TG 18:1_18:2_20:0

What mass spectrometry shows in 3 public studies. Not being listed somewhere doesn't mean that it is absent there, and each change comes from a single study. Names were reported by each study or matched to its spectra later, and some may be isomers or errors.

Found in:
- blood plasma (Homo sapiens) — 2 studies
- lung (Mus musculus) — 1 study
- lung (Mus musculus with Mycobacterium tuberculosis) — 1 study

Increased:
- Alport syndrome vs healthy control — blood plasma of adult human donors — 1.6x (n=20)
- diabetic kidney disease vs healthy control — blood plasma of adult human donors — 1.8x (n=15)

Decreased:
- 12 weeks after Mycobacterium tuberculosis infection vs uninfected — lung of adult female BALB/c mice — 1.6x (n=5)